== Succinyl-CoA ==

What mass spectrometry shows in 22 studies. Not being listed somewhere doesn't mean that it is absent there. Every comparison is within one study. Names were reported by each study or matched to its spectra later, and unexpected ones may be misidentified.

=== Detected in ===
  liver (Mus musculus) | 3 studies
  larva (Danio rerio) | 2 studies
  cultured cells (Saccharomyces cerevisiae) | 2 studies
  embryo (Danio rerio) | 1 study
  cultured cells (Escherichia coli) | 1 study
  prostate (Homo sapiens) | 1 study
  fibroblasts (Homo sapiens) | 1 study
  K562 cells (Homo sapiens) | 1 study
  BT-474 cells (Homo sapiens) | 1 study
  CAL-120 cells (Homo sapiens) | 1 study
  HCC1806 cells (Homo sapiens) | 1 study
  MCF7 cells (Homo sapiens) | 1 study
  MDA-MB-468 cells (Homo sapiens) | 1 study
  SUM159PT cells (Homo sapiens) | 1 study
  MIA PaCa-2 cells (Homo sapiens) | 1 study
  SEM cells (Homo sapiens) | 1 study
  left ventricle (Homo sapiens) | 1 study
  right ventricle (Homo sapiens) | 1 study
  NALM-6 cells (Homo sapiens) | 1 study
  heart ventricle (Mus musculus) | 1 study
  brown adipose tissue (Mus musculus) | 1 study
  hematopoietic stem and progenitor cells (Mus musculus) | 1 study
  tumor-associated myeloid cells (Mus musculus) | 1 study
  choroid plexus (Mus musculus) | 1 study
  bone marrow-derived macrophages (Mus musculus) | 1 study
  MEL cells (Mus musculus) | 1 study
  brain (Mus musculus) | 1 study
  heart (Mus musculus) | 1 study
  extensor digitorum longus muscle (Mus musculus) | 1 study
  soleus muscle (Mus musculus) | 1 study

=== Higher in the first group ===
  5 uM TVB-2640 vs untreated, in human BT-474 breast cancer cells: 1.5x (n=3)
  50 nM GSK2194069 vs vehicle control, in human BT-474 breast cancer cells: 1.7x (n=3)
  200 nM GSK2194069 vs vehicle control, in human BT-474 breast cancer cells: 2.5x (n=3)
  500 nM GSK2194069 vs vehicle control, in human BT-474 breast cancer cells: 3.1x (n=3)
  SUCLA2-mutant patient vs control fibroblasts, standard culture, in cultured human fibroblasts from patients: 3.2x (n=7)
  Rev-erbα/β cardiomyocyte knockout vs wild type, both on high-fat high-sucrose diet, in heart ventricle of male mice: 2.6x (n=3)

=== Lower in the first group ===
  0.05 µM rotenone vs untreated (24 h), in human BT-474 breast cancer cells: 6.7x (n=3)
  0.1 µM rotenone vs untreated (24 h), in human BT-474 breast cancer cells: 9.5x (n=3)
  1 µM rotenone vs untreated (24 h), in human BT-474 breast cancer cells: 37x (n=3)
  2 µM rotenone vs untreated (24 h), in human BT-474 breast cancer cells: 29x (n=3); this study has 3 more such comparisons
  5 µM Fasnall vs vehicle, in human BT-474 breast cancer cells: 4.5x (n=3)
  10 µM Fasnall vs vehicle, in human BT-474 breast cancer cells: 5.7x (n=3)
  20 µM Fasnall vs vehicle, in human BT-474 breast cancer cells: 9.9x (n=3)
  40 µM Fasnall vs vehicle, in human BT-474 breast cancer cells: 17x (n=3)
  codY mutant vs wild type, 6 h, in Staphylococcus aureus UAMS-1 cells grown in TSB with 14 mM glucose: quantified only in WT 6 h (n=3)
  6 h after SAM withdrawal vs 0 h, in SAM1 SAM2 double-knockout Saccharomyces cerevisiae cells (CEN.PK): 2.3x (n=3)
  SHIN1 (1.25 uM, 48 h) vs vehicle, both in 2000 nM folic acid, in human K562 cells: 1.6x (n=3)
  ndufs2-/- vs wild type, in whole 7-day-old zebrafish larvae: 2.6x (n=3)
  SHIN1 (1.25 uM) vs vehicle, both in 2000 nM folic acid, in mouse erythroleukemia (MEL) cells: 1.5x (n=3)
  100 nM folic acid for 4 days vs 2,000 nM folic acid, in mouse erythroleukemia (MEL) cells in culture: 1.7x (n=4)
  100 nM folic acid for 6 days vs 2,000 nM folic acid, in mouse erythroleukemia (MEL) cells in culture: 2x (n=3)
  100 nM folic acid for 8 days vs 2,000 nM folic acid, in mouse erythroleukemia (MEL) cells in culture: 2.1x (n=3)
  BCS vs vehicle, in human NALM6 leukemia cells: 6.1x (n=3)
  SLC31A1 knockout vs control intergenic sgRNA, both expressing RFP, in human SEM leukemia cells expressing RFP: 4.8x (n=3)
  BCS vs vehicle, in human SEM leukemia cells: 4.1x (n=3)